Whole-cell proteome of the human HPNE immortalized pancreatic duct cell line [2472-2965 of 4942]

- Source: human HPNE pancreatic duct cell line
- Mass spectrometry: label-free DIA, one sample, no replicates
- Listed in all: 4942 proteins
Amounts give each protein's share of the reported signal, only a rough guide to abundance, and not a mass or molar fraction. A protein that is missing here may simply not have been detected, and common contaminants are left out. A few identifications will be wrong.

2472. HSPA14  23 ppm
2473. GOLM1  23 ppm
2474. SUGP2  23 ppm
2475. RRP15  23 ppm
2476. INTS7  23 ppm
2477. DAB2  23 ppm
2478. MRPS35  23 ppm
2479. MRPL9  23 ppm
2480. SLFN5  23 ppm
2481. KIF4A  23 ppm
2482. PPP3R1  23 ppm
2483. PDCD4  23 ppm
2484. PSME4  23 ppm
2485. WASF2  23 ppm
2486. PYM1  23 ppm
2487. DPY30  23 ppm
2488. GATD3B  23 ppm
2489. NRBP1  23 ppm
2490. PPP2R1B  23 ppm
2491. LPCAT1  23 ppm
2492. WBP2  23 ppm
2493. IGBP1  23 ppm
2494. AK4  23 ppm
2495. LACTB2  23 ppm
2496. NELFB  23 ppm
2497. DHFR  23 ppm
2498. IDH3G  23 ppm
2499. NCDN  23 ppm
2500. IFIH1  23 ppm
2501. NAXE  23 ppm
2502. RAD21  23 ppm
2503. MRPS31  23 ppm
2504. RRAGA  23 ppm
2505. ENOPH1  23 ppm
2506. PEF1  23 ppm
2507. HARS2  23 ppm
2508. MRPS18B  23 ppm
2509. SLC30A1  22 ppm
2510. PCOLCE  22 ppm
2511. EIF1AD  22 ppm
2512. MRPS2  22 ppm
2513. ASAH1  22 ppm
2514. TEX10  22 ppm
2515. PHAX  22 ppm
2516. CHMP4A  22 ppm
2517. EIF2B5  22 ppm
2518. MVD  22 ppm
2519. PARVB  22 ppm
2520. FKBP5  22 ppm
2521. NDUFB7  22 ppm
2522. CD47  22 ppm
2523. ERLEC1  22 ppm
2524. CSNK1A1  22 ppm
2525. EXOC5  22 ppm
2526. GPHN  22 ppm
2527. PPP3CC  22 ppm
2528. CCDC51  22 ppm
2529. ESYT2  22 ppm
2530. XPNPEP3  22 ppm
2531. EMC7  22 ppm
2532. PLPBP  22 ppm
2533. ARFGEF1  22 ppm
2534. UGT1A6  22 ppm
2535. TMA16  22 ppm
2536. VAMP3  22 ppm
2537. RBM12B  22 ppm
2538. LRRFIP2  22 ppm
2539. H3C15  22 ppm
2540. MRPL16  22 ppm
2541. BID  22 ppm
2542. CASK  22 ppm
2543. RBM26  22 ppm
2544. KYAT3  22 ppm
2545. PLSCR1  22 ppm
2546. NOL9  22 ppm
2547. MAD1L1  22 ppm
2548. NDUFS5  22 ppm
2549. SNX17  22 ppm
2550. RBM33  22 ppm
2551. SMARCAD1  22 ppm
2552. BABAM2  22 ppm
2553. GALK1  22 ppm
2554. DERL1  22 ppm
2555. MAPK3  22 ppm
2556. STK39  22 ppm
2557. CHCHD4  22 ppm
2558. ABHD12  21 ppm
2559. ARMC6  21 ppm
2560. COPS8  21 ppm
2561. BROX  21 ppm
2562. AARS2  21 ppm
2563. ATP6V1F  21 ppm
2564. CDC73  21 ppm
2565. FHL3  21 ppm
2566. C11orf98  21 ppm
2567. NUDT15  21 ppm
2568. ELP2  21 ppm
2569. TFB2M  21 ppm
2570. NGDN  21 ppm
2571. OGFR  21 ppm
2572. LYPLAL1  21 ppm
2573. YIF1A  21 ppm
2574. SEC24A  21 ppm
2575. H1-0  21 ppm
2576. LOXL2  21 ppm
2577. PTPRF  21 ppm
2578. CWF19L1  21 ppm
2579. SPRYD7  21 ppm
2580. PPP1CC  21 ppm
2581. UBE3A  21 ppm
2582. NSA2  21 ppm
2583. PRAF2  21 ppm
2584. CERS2  21 ppm
2585. FAM114A2  21 ppm
2586. UBR5  21 ppm
2587. MIX23  21 ppm
2588. POLDIP3  21 ppm
2589. HEBP2  21 ppm
2590. ERGIC3  21 ppm
2591. FBXO22  21 ppm
2592. CYBRD1  21 ppm
2593. SLC30A7  21 ppm
2594. WBP11  21 ppm
2595. RIPK1  21 ppm
2596. CD276  21 ppm
2597. DDX10  21 ppm
2598. MCRIP1  21 ppm
2599. HTATSF1  21 ppm
2600. DCTD  21 ppm
2601. EIF4E2  21 ppm
2602. HINT2  21 ppm
2603. GCLC  21 ppm
2604. MRPS15  21 ppm
2605. DBR1  21 ppm
2606. CCNB1  21 ppm
2607. MTX2  21 ppm
2608. TBK1  21 ppm
2609. UBE2V1  20 ppm
2610. C8orf33  20 ppm
2611. ATRX  20 ppm
2612. GUK1  20 ppm
2613. ENDOD1  20 ppm
2614. WDR11  20 ppm
2615. PPP4R3A  20 ppm
2616. PNPO  20 ppm
2617. RALA  20 ppm
2618. FAM162A  20 ppm
2619. MARCKSL1  20 ppm
2620. AARSD1  20 ppm
2621. STAT2  20 ppm
2622. GABARAPL2  20 ppm
2623. MRRF  20 ppm
2624. NUDT1  20 ppm
2625. SMAD4  20 ppm
2626. MRPS26  20 ppm
2627. NTPCR  20 ppm
2628. SLAIN2  20 ppm
2629. RBCK1  20 ppm
2630. LIG1  20 ppm
2631. AK6  20 ppm
2632. PC  20 ppm
2633. ARFGAP3  20 ppm
2634. OAS2  20 ppm
2635. VPS25  20 ppm
2636. ASCC2  20 ppm
2637. MT-CYB  20 ppm
2638. TRMT5  20 ppm
2639. ANKHD1  20 ppm
2640. COMMD4  20 ppm
2641. ATG3  20 ppm
2642. MTMR6  20 ppm
2643. MYADM  20 ppm
2644. NELFA  20 ppm
2645. ACOX1  20 ppm
2646. DPY19L1  20 ppm
2647. DCTN4  20 ppm
2648. PTGES2  20 ppm
2649. NUMB  20 ppm
2650. PPIL3  20 ppm
2651. PUS1  20 ppm
2652. TMBIM6  20 ppm
2653. SLC35A4  20 ppm
2654. ERGIC2  20 ppm
2655. GMPPB  20 ppm
2656. SRA1  20 ppm
2657. PCID2  20 ppm
2658. HDHD5  20 ppm
2659. ADGRE5  20 ppm
2660. YY1  20 ppm
2661. DNAH1  20 ppm
2662. DAG1  20 ppm
2663. PIR  20 ppm
2664. NHERF1  19 ppm
2665. RAB5B  19 ppm
2666. MFN2  19 ppm
2667. UBE2C  19 ppm
2668. NUP35  19 ppm
2669. NDUFV2  19 ppm
2670. NPC2  19 ppm
2671. ELMOD2  19 ppm
2672. NUDT9  19 ppm
2673. TNC  19 ppm
2674. AACS  19 ppm
2675. STAMBP  19 ppm
2676. MAP4K4  19 ppm
2677. NME7  19 ppm
2678. ICAM1  19 ppm
2679. DBT  19 ppm
2680. POLR1D  19 ppm
2681. CDC40  19 ppm
2682. UBE4A  19 ppm
2683. EXOC8  19 ppm
2684. NDUFB8  19 ppm
2685. GOSR1  19 ppm
2686. EXOSC5  19 ppm
2687. PTDSS1  19 ppm
2688. PTBP3  19 ppm
2689. AFDN  19 ppm
2690. RIPOR1  19 ppm
2691. EXOSC1  19 ppm
2692. CHMP1B  19 ppm
2693. RPS6KB1  19 ppm
2694. NT5C3A  19 ppm
2695. PPCS  19 ppm
2696. MMUT  19 ppm
2697. SPR  19 ppm
2698. ECI2  19 ppm
2699. NIPSNAP2  19 ppm
2700. SMARCD2  19 ppm
2701. RER1  19 ppm
2702. ISCU  19 ppm
2703. DHX38  19 ppm
2704. ORC5  19 ppm
2705. DR1  19 ppm
2706. CFAP20  19 ppm
2707. SORBS3  19 ppm
2708. EMC8  19 ppm
2709. DCTN3  19 ppm
2710. LIG3  19 ppm
2711. STK3  19 ppm
2712. MRPL39  19 ppm
2713. TRMT61A  19 ppm
2714. GPAA1  19 ppm
2715. MRPS28  19 ppm
2716. MAGT1  19 ppm
2717. CWC22  19 ppm
2718. SLC25A20  19 ppm
2719. PPP4R1  18 ppm
2720. TAP1  18 ppm
2721. WDR33  18 ppm
2722. DDRGK1  18 ppm
2723. H6PD  18 ppm
2724. STK24  18 ppm
2725. SETD7  18 ppm
2726. LSM2  18 ppm
2727. COA7  18 ppm
2728. ADAM9  18 ppm
2729. UBR1  18 ppm
2730. G6PC3  18 ppm
2731. PEX11B  18 ppm
2732. RPP30  18 ppm
2733. HIKESHI  18 ppm
2734. JMJD6  18 ppm
2735. DDX41  18 ppm
2736. WAPL  18 ppm
2737. SOAT1  18 ppm
2738. NDUFB4  18 ppm
2739. PGP  18 ppm
2740. LMF2  18 ppm
2741. PSME3IP1  18 ppm
2742. CD2BP2  18 ppm
2743. RAB11FIP5  18 ppm
2744. NF2  18 ppm
2745. SHMT1  18 ppm
2746. NBN  18 ppm
2747. CSTF2  18 ppm
2748. ITCH  18 ppm
2749. GIT1  18 ppm
2750. TCIRG1  18 ppm
2751. CDH2  18 ppm
2752. DHRS4  18 ppm
2753. NFYC  18 ppm
2754. GAMT  18 ppm
2755. ATXN2  18 ppm
2756. PURA  18 ppm
2757. USP11  18 ppm
2758. NCK1  18 ppm
2759. PDHX  18 ppm
2760. PUS7  18 ppm
2761. RNF126  18 ppm
2762. APBB1IP  18 ppm
2763. SMARCE1  18 ppm
2764. NUP210  18 ppm
2765. VPS16  18 ppm
2766. IWS1  18 ppm
2767. MSI2  18 ppm
2768. PRTFDC1  18 ppm
2769. ARPP19  18 ppm
2770. ELOA  18 ppm
2771. PPP1R14B  18 ppm
2772. COX20  18 ppm
2773. SAP30BP  18 ppm
2774. PLAUR  18 ppm
2775. ATG7  18 ppm
2776. DSC2  18 ppm
2777. MMS19  17 ppm
2778. PAPOLA  17 ppm
2779. YME1L1  17 ppm
2780. FBLIM1  17 ppm
2781. ACOT13  17 ppm
2782. SPRYD4  17 ppm
2783. TRAF2  17 ppm
2784. PCM1  17 ppm
2785. TAP2  17 ppm
2786. TRIOBP  17 ppm
2787. NOL7  17 ppm
2788. KIF2C  17 ppm
2789. CNOT9  17 ppm
2790. GLA  17 ppm
2791. EIF2D  17 ppm
2792. FBXW11  17 ppm
2793. FECH  17 ppm
2794. AAAS  17 ppm
2795. ASF1A  17 ppm
2796. TAPBP  17 ppm
2797. CAVIN2  17 ppm
2798. TPX2  17 ppm
2799. EHBP1L1  17 ppm
2800. KDSR  17 ppm
2801. TAX1BP3  17 ppm
2802. HMGA2  17 ppm
2803. RP2  17 ppm
2804. RCL1  17 ppm
2805. PDLIM2  17 ppm
2806. METTL5  17 ppm
2807. ACBD5  17 ppm
2808. MAPKAPK2  17 ppm
2809. LAS1L  17 ppm
2810. NDC80  17 ppm
2811. MET  17 ppm
2812. SHC1  17 ppm
2813. USP47  17 ppm
2814. MRPL11  17 ppm
2815. SLC38A1  17 ppm
2816. SAAL1  17 ppm
2817. NAA35  17 ppm
2818. MSMO1  17 ppm
2819. CDK4  17 ppm
2820. MPZL1  17 ppm
2821. MRPS10  17 ppm
2822. NDRG3  17 ppm
2823. BCAR1  17 ppm
2824. PREB  17 ppm
2825. THOC5  17 ppm
2826. CNN1  17 ppm
2827. PPP4R2  17 ppm
2828. ATR  17 ppm
2829. SLC29A1  17 ppm
2830. CDK12  17 ppm
2831. PLS1  17 ppm
2832. FRMD6  17 ppm
2833. RFT1  17 ppm
2834. NECAP2  17 ppm
2835. ACAP2  17 ppm
2836. CASP4  17 ppm
2837. DNAJB6  17 ppm
2838. PRCP  17 ppm
2839. CLIP2  16 ppm
2840. SCCPDH  16 ppm
2841. UFSP2  16 ppm
2842. RSL24D1  16 ppm
2843. TTC27  16 ppm
2844. H3-3A  16 ppm
2845. RTF1  16 ppm
2846. NDUFAF3  16 ppm
2847. DNAJB12  16 ppm
2848. TP53RK  16 ppm
2849. SKIC2  16 ppm
2850. COL4A1  16 ppm
2851. PPP1R9B  16 ppm
2852. TCAF1  16 ppm
2853. UTP11  16 ppm
2854. KDM3B  16 ppm
2855. EXOSC3  16 ppm
2856. AKR1C3  16 ppm
2857. EIF1AX  16 ppm
2858. WDR55  16 ppm
2859. CHID1  16 ppm
2860. SCO2  16 ppm
2861. EI24  16 ppm
2862. GREM1  16 ppm
2863. RBBP5  16 ppm
2864. RETREG3  16 ppm
2865. GSTM3  16 ppm
2866. YIPF3  16 ppm
2867. DNAJC19  16 ppm
2868. ZNRD2  16 ppm
2869. NUDCD2  16 ppm
2870. TOLLIP  16 ppm
2871. PI4K2A  16 ppm
2872. PRKCI  16 ppm
2873. MDN1  16 ppm
2874. PRPF38A  16 ppm
2875. STX5  16 ppm
2876. TXLNG  16 ppm
2877. PPAT  16 ppm
2878. SMAD3  16 ppm
2879. RARS2  16 ppm
2880. DYNLT1  16 ppm
2881. EXOSC6  16 ppm
2882. FRYL  16 ppm
2883. GTF3C1  16 ppm
2884. UBE2E2  16 ppm
2885. NFS1  16 ppm
2886. MRPL46  16 ppm
2887. CASP6  16 ppm
2888. NDUFS8  16 ppm
2889. PPP1R8  16 ppm
2890. PPM1A  16 ppm
2891. NELFCD  16 ppm
2892. MAP2K3  16 ppm
2893. ABLIM3  16 ppm
2894. NME2P1  16 ppm
2895. MGME1  16 ppm
2896. UTP3  16 ppm
2897. DPH5  16 ppm
2898. TIMM8A  16 ppm
2899. LANCL2  16 ppm
2900. NDUFAF2  16 ppm
2901. TRIR  16 ppm
2902. APPL2  16 ppm
2903. AKAP8L  16 ppm
2904. SDHD  16 ppm
2905. IFI44  16 ppm
2906. MRPS12  16 ppm
2907. LEMD3  16 ppm
2908. MPI  16 ppm
2909. TMEM11  16 ppm
2910. QRICH1  15 ppm
2911. CDK9  15 ppm
2912. MPDU1  15 ppm
2913. GLYR1  15 ppm
2914. SUPV3L1  15 ppm
2915. SLC12A2  15 ppm
2916. CCDC86  15 ppm
2917. TRNT1  15 ppm
2918. NDUFAF4  15 ppm
2919. COL5A2  15 ppm
2920. OTULIN  15 ppm
2921. PLD3  15 ppm
2922. POLE3  15 ppm
2923. ACSL1  15 ppm
2924. WASH2P  15 ppm
2925. COMMD3  15 ppm
2926. CUX1  15 ppm
2927. ARHGEF7  15 ppm
2928. ABRAXAS2  15 ppm
2929. ACY1  15 ppm
2930. TSPAN4  15 ppm
2931. DIS3L2  15 ppm
2932. HMGB3  15 ppm
2933. STRN3  15 ppm
2934. ACP2  15 ppm
2935. PITPNA  15 ppm
2936. RDH14  15 ppm
2937. PSMG4  15 ppm
2938. TCEAL4  15 ppm
2939. UBQLN2  15 ppm
2940. MRPL49  15 ppm
2941. VPS33B  15 ppm
2942. MICAL2  15 ppm
2943. CCN1  15 ppm
2944. METTL3  15 ppm
2945. ATE1  15 ppm
2946. TIA1  15 ppm
2947. APP  15 ppm
2948. OVCA2  15 ppm
2949. DEGS1  15 ppm
2950. MRPL14  15 ppm
2951. SLC27A4  15 ppm
2952. FAR1  15 ppm
2953. FKBP14  15 ppm
2954. UBL4A  15 ppm
2955. AUP1  15 ppm
2956. ELP3  15 ppm
2957. EXOSC9  15 ppm
2958. BCAR3  15 ppm
2959. GDA  15 ppm
2960. TRIM56  15 ppm
2961. ARMC1  15 ppm
2962. RPL26L1  15 ppm
2963. MACROH2A2  15 ppm
2964. TRAPPC5  15 ppm
2965. TTC4  15 ppm